Gasterosteus aculeatus G3PTJ2 (Complement component C9)

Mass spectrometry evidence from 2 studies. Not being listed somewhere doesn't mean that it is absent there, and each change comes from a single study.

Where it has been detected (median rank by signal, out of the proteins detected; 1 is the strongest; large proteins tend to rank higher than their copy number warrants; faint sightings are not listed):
* body cavity fluid (Gasterosteus aculeatus with Schistocephalus solidus); no. 54 of 180 (1 study)
* body cavity fluid; no. 85 of 150 (1 study)
* gill; no. 340 of 1200 (1 study)